Proteome of human cultured cells from an ECHS1 knockout model and matched controls (1 to 330 of 4298)

Cultured human cells were studied, including cells in which the ECHS1 gene was disrupted by CRISPR/Cas9 and matched control cells. ECHS1 is the mitochondrial short-chain enoyl-CoA hydratase that catalyses the second step of fatty acid β-oxidation, and inherited ECHS1 deficiency causes a form of Leigh syndrome, a disorder usually linked to defects in oxidative phosphorylation. This page pools both cell types to show which proteins are most abundant overall.

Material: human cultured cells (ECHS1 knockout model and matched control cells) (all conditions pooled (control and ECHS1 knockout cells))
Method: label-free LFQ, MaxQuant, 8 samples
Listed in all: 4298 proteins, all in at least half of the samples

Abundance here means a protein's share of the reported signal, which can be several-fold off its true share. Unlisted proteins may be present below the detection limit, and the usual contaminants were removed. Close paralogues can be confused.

| rank | gene name | name | amount (ppm) | seen in |
| --- | --- | --- | --- | --- |
| 1 | H2AC14/H2AC12/H2AJ/… | Histone H2A type 1-J | 75000 | 8/8 |
| 2 | H2BC21/H2BC3/H2BC17/… | Histone H2B type 2-E | 46000 | 8/8 |
| 3 | H4C1 | Histone H4 | 34000 | 8/8 |
| 4 | H3C15 | Histone H3.2 | 22000 | 8/8 |
| 5 | H2BC13/H2BC14/H2BC15/… | Histone H2B type 1-L | 12000 | 8/8 |
| 6 | ATP5F1B | ATP synthase F(1) complex subunit beta, mitochondrial | 10000 | 8/8 |
| 7 | GAPDH | Glyceraldehyde-3-phosphate dehydrogenase | 9400 | 8/8 |
| 8 | ANXA2/ANXA2P2 | Annexin A2 | 9000 | 8/8 |
| 9 | ACTB | Actin, cytoplasmic 1 | 8800 | 8/8 |
| 10 | SLC25A5 | ADP/ATP translocase 2 | 8300 | 8/8 |
| 11 | EEF1A1/EEF1A1P5 | Elongation factor 1-alpha 1 | 8200 | 8/8 |
| 12 | H1-4 | Histone H1.4 | 7600 | 8/8 |
| 13 | HSPD1 | 60 kDa heat shock protein, mitochondrial | 7300 | 8/8 |
| 14 | ATP5F1A | ATP synthase F(1) complex subunit alpha, mitochondrial | 6800 | 8/8 |
| 15 | PPIA | Peptidyl-prolyl cis-trans isomerase A | 6800 | 8/8 |
| 16 | C1QBP | Complement component 1 Q subcomponent-binding protein, mitochondrial | 6000 | 8/8 |
| 17 | PKM | Pyruvate kinase PKM | 5500 | 8/8 |
| 18 | RPS27A/UBA52/UBB/… | Ubiquitin-ribosomal protein eS31 fusion protein | 5400 | 8/8 |
| 19 | H2AC1/H2AX | Histone H2A type 1-A | 5300 | 8/8 |
| 20 | H3-7 | Histone H3-7 | 5300 | 8/8 |
| 21 | SLC25A3 | Solute carrier family 25 member 3 | 5200 | 8/8 |
| 22 | MDH2 | Malate dehydrogenase, mitochondrial | 5000 | 8/8 |
| 23 | ENO1 | Alpha-enolase | 5000 | 8/8 |
| 24 | VDAC1 | Non-selective voltage-gated ion channel VDAC1 | 4900 | 8/8 |
| 25 | VDAC2 | Non-selective voltage-gated ion channel VDAC2 | 4600 | 8/8 |
| 26 | PPP1CC | Serine/threonine-protein phosphatase PP1-gamma catalytic subunit | 4200 | 7/8 |
| 27 | CPT2 | Carnitine O-palmitoyltransferase 2, mitochondrial | 4100 | 8/8 |
| 28 | H1-5 | Histone H1.5 | 3800 | 8/8 |
| 29 | HMGB1/HMGB1P1 | High mobility group protein B1 | 3700 | 8/8 |
| 30 | CANX | Calnexin | 3700 | 8/8 |
| 31 | HNRNPA2B1 | Heterogeneous nuclear ribonucleoproteins A2/B1 | 3600 | 8/8 |
| 32 | PHB2 | Prohibitin-2 | 3500 | 8/8 |
| 33 | TUFM | Elongation factor Tu, mitochondrial | 3400 | 8/8 |
| 34 | HSPA9 | Stress-70 protein, mitochondrial | 3300 | 8/8 |
| 35 | TUBB4B | Tubulin beta-4B chain | 3200 | 8/8 |
| 36 | PHB1 | Prohibitin 1 | 3200 | 8/8 |
| 37 | PRDX3 | Thioredoxin-dependent peroxide reductase, mitochondrial | 3200 | 8/8 |
| 38 | HSPA5 | Endoplasmic reticulum chaperone BiP | 3000 | 8/8 |
| 39 | HSPE1 | 10 kDa heat shock protein, mitochondrial | 3000 | 8/8 |
| 40 | TUBA1B/TUBA4A | Tubulin alpha-1B chain | 3000 | 8/8 |
| 41 | CFL1 | Cofilin-1 | 2800 | 8/8 |
| 42 | ALDOA | Fructose-bisphosphate aldolase A | 2700 | 8/8 |
| 43 | HSP90B1 | Endoplasmin | 2600 | 8/8 |
| 44 | H2AZ2/H2AZ1 | Histone H2A.V | 2600 | 8/8 |
| 45 | EIF5A/EIF5AL1 | Eukaryotic translation initiation factor 5A-1 | 2600 | 8/8 |
| 46 | CS | Citrate synthase, mitochondrial | 2600 | 8/8 |
| 47 | PRDX1 | Peroxiredoxin-1 | 2500 | 8/8 |
| 48 | PFN1 | Profilin-1 | 2400 | 8/8 |
| 49 | HNRNPA1/HNRNPA1L2 | Heterogeneous nuclear ribonucleoprotein A1 | 2400 | 8/8 |
| 50 | PDIA3 | Protein disulfide-isomerase A3 | 2300 | 8/8 |
| 51 | MT-CO2 | Cytochrome c oxidase subunit 2 | 2100 | 8/8 |
| 52 | HNRNPU | Heterogeneous nuclear ribonucleoprotein U | 2100 | 8/8 |
| 53 | CALR | Calreticulin | 2100 | 8/8 |
| 54 | HNRNPK | Heterogeneous nuclear ribonucleoprotein K | 2100 | 8/8 |
| 55 | TUBB8 | Tubulin beta-8 chain | 2000 | 8/8 |
| 56 | HNRNPC | Heterogeneous nuclear ribonucleoproteins C1/C2 | 2000 | 8/8 |
| 57 | HSP90AA1 | Heat shock protein HSP 90-alpha | 2000 | 8/8 |
| 58 | ATP5MF | ATP synthase F(0) complex subunit f, mitochondrial | 2000 | 8/8 |
| 59 | IPO4 | Importin-4 | 1900 | 8/8 |
| 60 | STOML2 | Stomatin-like protein 2, mitochondrial | 1900 | 8/8 |
| 61 | ATP5PO | ATP synthase peripheral stalk subunit OSCP, mitochondrial | 1900 | 8/8 |
| 62 | SDHA | Succinate dehydrogenase [ubiquinone] flavoprotein subunit, mitochondrial | 1900 | 8/8 |
| 63 | CYCS | Cytochrome c | 1800 | 8/8 |
| 64 | RAN | GTP-binding nuclear protein Ran | 1800 | 8/8 |
| 65 | HMGA1 | High mobility group protein HMG-I/HMG-Y | 1700 | 8/8 |
| 66 | SLC33A1 | Acetyl-coenzyme A transporter 1 | 1700 | 8/8 |
| 67 | UQCRC1 | Cytochrome b-c1 complex subunit 1, mitochondrial | 1700 | 8/8 |
| 68 | TOMM40 | Mitochondrial import receptor subunit TOM40 homolog | 1700 | 8/8 |
| 69 | DDOST | Dolichyl-diphosphooligosaccharide--protein glycosyltransferase 48 kDa subunit | 1600 | 8/8 |
| 70 | HSPA8 | Heat shock cognate 71 kDa protein | 1600 | 8/8 |
| 71 | ATP5F1C | ATP synthase F(1) complex subunit gamma, mitochondrial | 1600 | 8/8 |
| 72 | GLUD1/GLUD2 | Glutamate dehydrogenase 1, mitochondrial | 1600 | 8/8 |
| 73 | KRAS | GTPase KRas | 1600 | 8/8 |
| 74 | PPIB | Peptidyl-prolyl cis-trans isomerase B | 1600 | 8/8 |
| 75 | ATP5PB | ATP synthase peripheral stalk subunit b, mitochondrial | 1600 | 8/8 |
| 76 | COX4I1 | Cytochrome c oxidase subunit 4 isoform 1, mitochondrial | 1600 | 8/8 |
| 77 | EEF2 | Elongation factor 2 | 1600 | 8/8 |
| 78 | RAB6A | Ras-related protein Rab-6A | 1600 | 8/8 |
| 79 | LMNB1 | Lamin-B1 | 1600 | 8/8 |
| 80 | RPN1 | Dolichyl-diphosphooligosaccharide--protein glycosyltransferase subunit 1 | 1500 | 8/8 |
| 81 | GNB1 | Guanine nucleotide-binding protein G(I)/G(S)/G(T) subunit beta-1 | 1500 | 8/8 |
| 82 | RAB1B/RAB1C | Ras-related protein Rab-1B | 1500 | 8/8 |
| 83 | VAPA | Vesicle-associated membrane protein-associated protein A | 1500 | 8/8 |
| 84 | MSN | Moesin | 1500 | 8/8 |
| 85 | DDX39B | Spliceosome RNA helicase DDX39B | 1500 | 8/8 |
| 86 | HADHA | Trifunctional enzyme subunit alpha, mitochondrial | 1400 | 8/8 |
| 87 | SSBP1 | Single-stranded DNA-binding protein, mitochondrial | 1400 | 8/8 |
| 88 | VIM | Vimentin | 1400 | 8/8 |
| 89 | RPL22 | Large ribosomal subunit protein eL22 | 1300 | 8/8 |
| 90 | RAB7A | Ras-related protein Rab-7a | 1300 | 8/8 |
| 91 | IMMT | MICOS complex subunit MIC60 | 1300 | 8/8 |
| 92 | HNRNPH1 | Heterogeneous nuclear ribonucleoprotein H | 1300 | 8/8 |
| 93 | PLXNA1 | Plexin-A1 | 1300 | 8/8 |
| 94 | SHMT2 | Serine hydroxymethyltransferase, mitochondrial | 1300 | 8/8 |
| 95 | ATP5F1D | ATP synthase F(1) complex subunit delta, mitochondrial | 1300 | 8/8 |
| 96 | BSG | Basigin | 1300 | 8/8 |
| 97 | LRPPRC | Leucine-rich PPR motif-containing protein, mitochondrial | 1300 | 8/8 |
| 98 | GOT2 | Aspartate aminotransferase, mitochondrial | 1300 | 8/8 |
| 99 | RTN4 | Reticulon-4 | 1300 | 8/8 |
| 100 | RAP1B/RAP1BL | Ras-related protein Rap-1b | 1300 | 8/8 |
| 101 | ANKLE2 | Ankyrin repeat and LEM domain-containing protein 2 | 1300 | 8/8 |
| 102 | SLC3A2 | Amino acid transporter heavy chain SLC3A2 | 1300 | 8/8 |
| 103 | LRRC59 | Leucine-rich repeat-containing protein 59 | 1300 | 8/8 |
| 104 | PTBP1 | Polypyrimidine tract-binding protein 1 | 1200 | 8/8 |
| 105 | RAB10 | Ras-related protein Rab-10 | 1200 | 8/8 |
| 106 | ATP5MK | ATP synthase F(0) complex subunit k, mitochondrial | 1200 | 8/8 |
| 107 | ATP5PD | ATP synthase peripheral stalk subunit d, mitochondrial | 1200 | 8/8 |
| 108 | HNRNPD | Heterogeneous nuclear ribonucleoprotein D0 | 1200 | 8/8 |
| 109 | TUBB | Tubulin beta chain | 1200 | 8/8 |
| 110 | EEF1A2 | Elongation factor 1-alpha 2 | 1200 | 8/8 |
| 111 | CD44 | CD44 antigen | 1200 | 8/8 |
| 112 | PDIA6 | Protein disulfide-isomerase A6 | 1200 | 8/8 |
| 113 | SDHB | Succinate dehydrogenase [ubiquinone] iron-sulfur subunit, mitochondrial | 1200 | 8/8 |
| 114 | SFXN1 | Sideroflexin-1 | 1200 | 8/8 |
| 115 | KLC1 | Kinesin light chain 1 | 1200 | 8/8 |
| 116 | NPM1 | Nucleophosmin | 1200 | 8/8 |
| 117 | RPN2 | Dolichyl-diphosphooligosaccharide--protein glycosyltransferase subunit 2 | 1200 | 8/8 |
| 118 | HNRNPL | Heterogeneous nuclear ribonucleoprotein L | 1200 | 8/8 |
| 119 | S100A10 | Protein S100-A10 | 1200 | 8/8 |
| 120 | SLC1A5 | Neutral amino acid transporter B(0) | 1100 | 8/8 |
| 121 | DLD | Dihydrolipoyl dehydrogenase, mitochondrial | 1100 | 8/8 |
| 122 | HADHB | Trifunctional enzyme subunit beta, mitochondrial | 1100 | 8/8 |
| 123 | GOLGB1 | Golgin subfamily B member 1 | 1100 | 8/8 |
| 124 | CKAP4 | Cytoskeleton-associated protein 4 | 1100 | 8/8 |
| 125 | RPSA | Small ribosomal subunit protein uS2 | 1100 | 8/8 |
| 126 | TUBB2B/TUBB2A | Tubulin beta-2B chain | 1100 | 8/8 |
| 127 | LDHA | L-lactate dehydrogenase A chain | 1100 | 8/8 |
| 128 | TPI1 | Triosephosphate isomerase | 1100 | 8/8 |
| 129 | CYC1 | Cytochrome c1, heme protein, mitochondrial | 1100 | 8/8 |
| 130 | ATP5MG | ATP synthase F(0) complex subunit g, mitochondrial | 1100 | 8/8 |
| 131 | ATP1A1 | Sodium/potassium-transporting ATPase subunit alpha-1 | 1100 | 8/8 |
| 132 | CTSB | Cathepsin B | 1100 | 8/8 |
| 133 | ITGB1 | Integrin beta-1 | 1100 | 8/8 |
| 134 | RPL10A | Large ribosomal subunit protein uL1 | 1000 | 8/8 |
| 135 | AK2 | Adenylate kinase 2, mitochondrial | 1000 | 8/8 |
| 136 | HNRNPA3 | Heterogeneous nuclear ribonucleoprotein A3 | 1000 | 8/8 |
| 137 | RPL4 | Large ribosomal subunit protein uL4 | 1000 | 8/8 |
| 138 | DLST | Dihydrolipoyllysine-residue succinyltransferase component of 2-oxoglutarate dehydrogenase complex, mitochondrial | 1000 | 8/8 |
| 139 | ATP5F1EP2/ATP5F1E | ATP synthase subunit epsilon-like protein, mitochondrial | 980 | 8/8 |
| 140 | HNRNPAB | Heterogeneous nuclear ribonucleoprotein A/B | 970 | 8/8 |
| 141 | GNAI2 | Guanine nucleotide-binding protein G(i) subunit alpha-2 | 970 | 8/8 |
| 142 | RPL10 | Large ribosomal subunit protein uL16 | 950 | 8/8 |
| 143 | DYNC1H1 | Cytoplasmic dynein 1 heavy chain 1 | 950 | 8/8 |
| 144 | RCC1 | Regulator of chromosome condensation | 940 | 8/8 |
| 145 | RPL12 | Large ribosomal subunit protein uL11 | 940 | 8/8 |
| 146 | FLNA | Filamin-A | 930 | 8/8 |
| 147 | RPL3 | Large ribosomal subunit protein uL3 | 930 | 8/8 |
| 148 | NME2 | Nucleoside diphosphate kinase B | 920 | 8/8 |
| 149 | APEX1 | DNA repair nuclease/redox regulator APEX1 | 920 | 8/8 |
| 150 | FKBP11 | Peptidyl-prolyl cis-trans isomerase FKBP11 | 910 | 8/8 |
| 151 | CYB5B | Cytochrome b5 type B | 910 | 8/8 |
| 152 | ATAD3A | ATPase family AAA domain-containing protein 3A | 900 | 8/8 |
| 153 | TRIM4 | E3 ubiquitin-protein ligase TRIM4 | 880 | 8/8 |
| 154 | RPS5 | Small ribosomal subunit protein uS7 | 880 | 8/8 |
| 155 | UQCRC2 | Cytochrome b-c1 complex subunit 2, mitochondrial | 870 | 8/8 |
| 156 | RPL8 | Large ribosomal subunit protein uL2 | 870 | 8/8 |
| 157 | SLC25A6 | ADP/ATP translocase 3 | 870 | 8/8 |
| 158 | OGDH | 2-oxoglutarate dehydrogenase complex component E1 | 850 | 8/8 |
| 159 | FH | Fumarate hydratase, mitochondrial | 850 | 8/8 |
| 160 | DLAT | Dihydrolipoyllysine-residue acetyltransferase component of pyruvate dehydrogenase complex, mitochondrial | 840 | 8/8 |
| 161 | HYOU1 | Hypoxia up-regulated protein 1 | 840 | 8/8 |
| 162 | COX6C | Cytochrome c oxidase subunit 6C | 830 | 8/8 |
| 163 | RAC1 | Ras-related C3 botulinum toxin substrate 1 | 830 | 8/8 |
| 164 | SFXN3 | Sideroflexin-3 | 820 | 8/8 |
| 165 | P4HB | Protein disulfide-isomerase | 810 | 8/8 |
| 166 | HACD3 | Very-long-chain (3R)-3-hydroxyacyl-CoA dehydratase 3 | 810 | 8/8 |
| 167 | MYH9 | Myosin-9 | 810 | 8/8 |
| 168 | SLC25A11 | Mitochondrial 2-oxoglutarate/malate carrier protein | 810 | 8/8 |
| 169 | ALCAM | CD166 antigen | 810 | 8/8 |
| 170 | TMPO | Lamina-associated polypeptide 2, isoform alpha | 800 | 8/8 |
| 171 | LMAN1 | Protein ERGIC-53 | 800 | 8/8 |
| 172 | TOMM70 | Mitochondrial import receptor subunit TOM70 | 800 | 8/8 |
| 173 | PCBP1 | Poly(rC)-binding protein 1 | 800 | 8/8 |
| 174 | FSCN1 | Fascin | 800 | 8/8 |
| 175 | HNRNPH3 | Heterogeneous nuclear ribonucleoprotein H3 | 800 | 8/8 |
| 176 | ATP5ME | ATP synthase F(0) complex subunit e, mitochondrial | 790 | 8/8 |
| 177 | SYNCRIP | Heterogeneous nuclear ribonucleoprotein Q | 790 | 8/8 |
| 178 | TMX1 | Thioredoxin-related transmembrane protein 1 | 790 | 8/8 |
| 179 | ACSL4 | Long-chain-fatty-acid--CoA ligase 4 | 780 | 8/8 |
| 180 | MATR3 | Matrin-3 | 780 | 8/8 |
| 181 | PDHB | Pyruvate dehydrogenase E1 component subunit beta, mitochondrial | 780 | 8/8 |
| 182 | RHOG | Rho-related GTP-binding protein RhoG | 770 | 8/8 |
| 183 | TKT | Transketolase | 770 | 8/8 |
| 184 | HMGB3 | High mobility group protein B3 | 770 | 8/8 |
| 185 | HSP90AB1 | Heat shock protein HSP 90-beta | 770 | 8/8 |
| 186 | AIFM1 | Apoptosis-inducing factor 1, mitochondrial | 760 | 8/8 |
| 187 | COX6B1 | Cytochrome c oxidase subunit 6B1 | 760 | 8/8 |
| 188 | NDUFA4 | Cytochrome c oxidase subunit NDUFA4 | 750 | 8/8 |
| 189 | HADH | Hydroxyacyl-coenzyme A dehydrogenase, mitochondrial | 750 | 8/8 |
| 190 | RPL30 | Large ribosomal subunit protein eL30 | 750 | 8/8 |
| 191 | RPL11 | Large ribosomal subunit protein uL5 | 740 | 8/8 |
| 192 | BCAP31 | B-cell receptor-associated protein 31 | 740 | 8/8 |
| 193 | ACAT1 | Acetyl-CoA acetyltransferase, mitochondrial | 740 | 8/8 |
| 194 | CAV1 | Caveolin-1 | 740 | 8/8 |
| 195 | GANAB | Neutral alpha-glucosidase AB | 730 | 8/8 |
| 196 | RBMX | RNA-binding motif protein, X chromosome | 730 | 8/8 |
| 197 | RPL18 | Large ribosomal subunit protein eL18 | 730 | 8/8 |
| 198 | YWHAE | 14-3-3 protein epsilon | 730 | 8/8 |
| 199 | RPLP0/RPLP0P6 | Large ribosomal subunit protein uL10 | 720 | 8/8 |
| 200 | RPL23 | Large ribosomal subunit protein uL14 | 720 | 8/8 |
| 201 | CYB5R3 | NADH-cytochrome b5 reductase 3 | 720 | 8/8 |
| 202 | LETM1 | Mitochondrial proton/calcium exchanger protein | 720 | 8/8 |
| 203 | MYL12A/MYL12B/MYL9 | Myosin regulatory light chain 12A | 720 | 8/8 |
| 204 | MACROH2A1 | Core histone macro-H2A.1 | 720 | 8/8 |
| 205 | RPL27 | Large ribosomal subunit protein eL27 | 720 | 8/8 |
| 206 | LGALS1 | Galectin-1 | 710 | 8/8 |
| 207 | YBX1 | Y-box-binding protein 1 | 710 | 8/8 |
| 208 | SEC61B | Protein transport protein Sec61 subunit beta | 710 | 8/8 |
| 209 | TFRC | Transferrin receptor protein 1 | 710 | 8/8 |
| 210 | UQCRFS1/UQCRFS1P1 | Cytochrome b-c1 complex subunit Rieske, mitochondrial | 710 | 8/8 |
| 211 | CALM3/CALM2/CALM1 | Calmodulin-3 | 710 | 8/8 |
| 212 | FAM162A | Protein FAM162A | 710 | 8/8 |
| 213 | PGAM1 | Phosphoglycerate mutase 1 | 700 | 8/8 |
| 214 | YWHAZ | 14-3-3 protein zeta/delta | 700 | 8/8 |
| 215 | LONP1 | Lon protease homolog, mitochondrial | 700 | 8/8 |
| 216 | PGK1 | Phosphoglycerate kinase 1 | 690 | 8/8 |
| 217 | CLMN | Calmin | 690 | 8/8 |
| 218 | CRTAP | Cartilage-associated protein | 690 | 8/8 |
| 219 | RPL14 | Large ribosomal subunit protein eL14 | 690 | 8/8 |
| 220 | RPS7 | Small ribosomal subunit protein eS7 | 680 | 8/8 |
| 221 | HNRNPM | Heterogeneous nuclear ribonucleoprotein M | 680 | 8/8 |
| 222 | AGK | Acylglycerol kinase, mitochondrial | 680 | 8/8 |
| 223 | EIF4A1 | Eukaryotic initiation factor 4A-I | 680 | 8/8 |
| 224 | CHCHD3 | MICOS complex subunit MIC19 | 680 | 8/8 |
| 225 | NDUFA9 | NADH dehydrogenase [ubiquinone] 1 alpha subcomplex subunit 9, mitochondrial | 670 | 8/8 |
| 226 | SEC61A1 | Protein transport protein Sec61 subunit alpha isoform 1 | 670 | 8/8 |
| 227 | RPL13A | Large ribosomal subunit protein uL13 | 670 | 8/8 |
| 228 | TFAM | Transcription factor A, mitochondrial | 670 | 8/8 |
| 229 | RPL7 | Large ribosomal subunit protein uL30 | 670 | 8/8 |
| 230 | TMED10 | Transmembrane emp24 domain-containing protein 10 | 660 | 8/8 |
| 231 | GNG12 | Guanine nucleotide-binding protein G(I)/G(S)/G(O) subunit gamma-12 | 660 | 8/8 |
| 232 | PAICS | Bifunctional phosphoribosylaminoimidazole carboxylase/phosphoribosylaminoimidazole succinocarboxamide synthetase | 660 | 8/8 |
| 233 | NDUFV1 | NADH dehydrogenase [ubiquinone] flavoprotein 1, mitochondrial | 660 | 8/8 |
| 234 | TOP1 | DNA topoisomerase 1 | 660 | 8/8 |
| 235 | ASPH | Aspartyl/asparaginyl beta-hydroxylase | 650 | 8/8 |
| 236 | SLIRP | SRA stem-loop-interacting RNA-binding protein, mitochondrial | 650 | 8/8 |
| 237 | B2M | Beta-2-microglobulin | 650 | 8/8 |
| 238 | VDAC3 | Non-selective voltage-gated ion channel VDAC3 | 650 | 8/8 |
| 239 | HM13 | Signal peptide peptidase | 650 | 8/8 |
| 240 | IDH3A | Isocitrate dehydrogenase [NAD] subunit alpha, mitochondrial | 640 | 8/8 |
| 241 | GNB2 | Guanine nucleotide-binding protein G(I)/G(S)/G(T) subunit beta-2 | 640 | 8/8 |
| 242 | PDIA4 | Protein disulfide-isomerase A4 | 640 | 8/8 |
| 243 | MTCH2 | Mitochondrial carrier homolog 2 | 640 | 8/8 |
| 244 | UQCRQ | Cytochrome b-c1 complex subunit 8 | 640 | 8/8 |
| 245 | HLA-A | HLA class I histocompatibility antigen, A alpha chain | 640 | 8/8 |
| 246 | RPL27A | Large ribosomal subunit protein uL15 | 640 | 8/8 |
| 247 | TRAP1 | Heat shock protein 75 kDa, mitochondrial | 630 | 8/8 |
| 248 | HNRNPR | Heterogeneous nuclear ribonucleoprotein R | 630 | 8/8 |
| 249 | COX5A | Cytochrome c oxidase subunit 5A, mitochondrial | 630 | 8/8 |
| 250 | RPL31 | Large ribosomal subunit protein eL31 | 620 | 8/8 |
| 251 | ILF2 | Interleukin enhancer-binding factor 2 | 620 | 8/8 |
| 252 | AK4 | Adenylate kinase 4, mitochondrial | 620 | 8/8 |
| 253 | H1-0 | Histone H1.0 | 620 | 8/8 |
| 254 | RPL5 | Large ribosomal subunit protein uL18 | 620 | 8/8 |
| 255 | KTN1 | Kinectin | 620 | 8/8 |
| 256 | NDUFS3 | NADH dehydrogenase [ubiquinone] iron-sulfur protein 3, mitochondrial | 620 | 8/8 |
| 257 | RPL18A | Large ribosomal subunit protein eL20 | 620 | 8/8 |
| 258 | APMAP | Adipocyte plasma membrane-associated protein | 610 | 8/8 |
| 259 | ACTN1 | Alpha-actinin-1 | 610 | 8/8 |
| 260 | RPS3A | Small ribosomal subunit protein eS1 | 610 | 8/8 |
| 261 | UQCRB | Cytochrome b-c1 complex subunit 7 | 610 | 8/8 |
| 262 | TMED9 | Transmembrane emp24 domain-containing protein 9 | 610 | 8/8 |
| 263 | SSR4 | Translocon-associated protein subunit delta | 600 | 8/8 |
| 264 | ITGA2 | Integrin alpha-2 | 600 | 8/8 |
| 265 | RPL29 | Large ribosomal subunit protein eL29 | 600 | 8/8 |
| 266 | VCP | Transitional endoplasmic reticulum ATPase | 600 | 8/8 |
| 267 | NIPSNAP1 | Protein NipSnap homolog 1 | 600 | 8/8 |
| 268 | SFPQ | Splicing factor, proline- and glutamine-rich | 590 | 8/8 |
| 269 | SUB1 | Activated RNA polymerase II transcriptional coactivator p15 | 590 | 8/8 |
| 270 | NNT | NAD(P) transhydrogenase, mitochondrial | 590 | 8/8 |
| 271 | CTNNB1 | Catenin beta-1 | 590 | 8/8 |
| 272 | ANPEP | Aminopeptidase N | 590 | 8/8 |
| 273 | FAF2 | FAS-associated factor 2 | 590 | 8/8 |
| 274 | AHNAK | Neuroblast differentiation-associated protein AHNAK | 590 | 8/8 |
| 275 | ACADVL | Very long-chain specific acyl-CoA dehydrogenase, mitochondrial | 580 | 8/8 |
| 276 | RPL6 | Large ribosomal subunit protein eL6 | 580 | 8/8 |
| 277 | LMAN2 | Vesicular integral-membrane protein VIP36 | 580 | 8/8 |
| 278 | TSPO | Translocator protein | 580 | 8/8 |
| 279 | RPLP1 | Large ribosomal subunit protein P1 | 580 | 8/8 |
| 280 | PCBP2 | Poly(rC)-binding protein 2 | 580 | 8/8 |
| 281 | MTX2 | Metaxin-2 | 580 | 8/8 |
| 282 | ALDOC | Fructose-bisphosphate aldolase C | 570 | 8/8 |
| 283 | NDUFA8 | NADH dehydrogenase [ubiquinone] 1 alpha subcomplex subunit 8 | 570 | 8/8 |
| 284 | RAB11B | Ras-related protein Rab-11B | 570 | 8/8 |
| 285 | COX5B | Cytochrome c oxidase subunit 5B, mitochondrial | 570 | 8/8 |
| 286 | ERP29 | Endoplasmic reticulum resident protein 29 | 570 | 8/8 |
| 287 | RPS4X | Small ribosomal subunit protein eS4, X isoform | 570 | 8/8 |
| 288 | RPL13 | Large ribosomal subunit protein eL13 | 570 | 8/8 |
| 289 | SND1 | Staphylococcal nuclease domain-containing protein 1 | 570 | 8/8 |
| 290 | ATP2A2 | Sarcoplasmic/endoplasmic reticulum calcium ATPase 2 | 570 | 8/8 |
| 291 | HK1 | Hexokinase-1 | 560 | 8/8 |
| 292 | CLIC1 | Chloride intracellular channel protein 1 | 560 | 8/8 |
| 293 | RACK1 | Small ribosomal subunit protein RACK1 | 560 | 8/8 |
| 294 | PPIF | Peptidyl-prolyl cis-trans isomerase F, mitochondrial | 560 | 8/8 |
| 295 | PGRMC1 | Membrane-associated progesterone receptor component 1 | 560 | 8/8 |
| 296 | ACAA2 | 3-ketoacyl-CoA thiolase, mitochondrial | 560 | 8/8 |
| 297 | LDHB | L-lactate dehydrogenase B chain | 560 | 8/8 |
| 298 | PDHA1 | Pyruvate dehydrogenase E1 component subunit alpha, somatic form, mitochondrial | 550 | 8/8 |
| 299 | NDUFA10 | NADH dehydrogenase [ubiquinone] 1 alpha subcomplex subunit 10, mitochondrial | 550 | 8/8 |
| 300 | SLC25A24 | Mitochondrial adenyl nucleotide antiporter SLC25A24 | 550 | 8/8 |
| 301 | NDUFS1 | NADH-ubiquinone oxidoreductase 75 kDa subunit, mitochondrial | 550 | 8/8 |
| 302 | RPL7A | Large ribosomal subunit protein eL8 | 550 | 8/8 |
| 303 | RAB2A | Ras-related protein Rab-2A | 550 | 8/8 |
| 304 | UQCR10 | Cytochrome b-c1 complex subunit 9 | 550 | 8/8 |
| 305 | NCL | Nucleolin | 540 | 8/8 |
| 306 | RPL23A | Large ribosomal subunit protein uL23 | 540 | 8/8 |
| 307 | FUS | RNA-binding protein FUS | 540 | 8/8 |
| 308 | PHGDH | D-3-phosphoglycerate dehydrogenase | 540 | 8/8 |
| 309 | MANF | Mesencephalic astrocyte-derived neurotrophic factor | 540 | 8/8 |
| 310 | RPL24 | Large ribosomal subunit protein eL24 | 540 | 8/8 |
| 311 | DDX5 | Probable ATP-dependent RNA helicase DDX5 | 540 | 8/8 |
| 312 | TAGLN2 | Transgelin-2 | 540 | 8/8 |
| 313 | RPS26/RPS26P11 | Small ribosomal subunit protein eS26 | 530 | 8/8 |
| 314 | SUCLG1 | Succinate--CoA ligase [ADP/GDP-forming] subunit alpha, mitochondrial | 530 | 8/8 |
| 315 | TMEM256 | Transmembrane protein 256 | 530 | 8/8 |
| 316 | RPS28 | Small ribosomal subunit protein eS28 | 530 | 8/8 |
| 317 | XRCC5 | X-ray repair cross-complementing protein 5 | 530 | 8/8 |
| 318 | ATP5MJ | ATP synthase F(0) complex subunit j, mitochondrial | 530 | 8/8 |
| 319 | IKBIP | Inhibitor of nuclear factor kappa-B kinase-interacting protein | 520 | 8/8 |
| 320 | BASP1 | Brain acid soluble protein 1 | 520 | 8/8 |
| 321 | ITGB6 | Integrin beta-6 | 520 | 8/8 |
| 322 | RPL36 | Large ribosomal subunit protein eL36 | 520 | 8/8 |
| 323 | RPL9 | Large ribosomal subunit protein uL6 | 520 | 8/8 |
| 324 | ACO2 | Aconitate hydratase, mitochondrial | 520 | 8/8 |
| 325 | RAB5C | Ras-related protein Rab-5C | 520 | 8/8 |
| 326 | EEF1G | Elongation factor 1-gamma | 520 | 8/8 |
| 327 | HDHD5 | Haloacid dehalogenase-like hydrolase domain-containing 5 | 520 | 8/8 |
| 328 | PPP1CA | Serine/threonine-protein phosphatase PP1-alpha catalytic subunit | 520 | 8/8 |
| 329 | ATP1B3 | Sodium/potassium-transporting ATPase subunit beta-3 | 520 | 8/8 |
| 330 | GNAI3 | Guanine nucleotide-binding protein G(i) subunit alpha-3 | 510 | 8/8 |

Core histones lead the list, followed by mitochondrial proteins such as the ATP synthase α and β subunits, the ADP/ATP translocase, HSPD1, MDH2 and the VDACs, alongside glycolytic enzymes like GAPDH, PKM and ENO1 and cytoskeletal actin and tubulin. Because control and knockout cells are pooled, the ranking reflects the combined material rather than either genotype alone.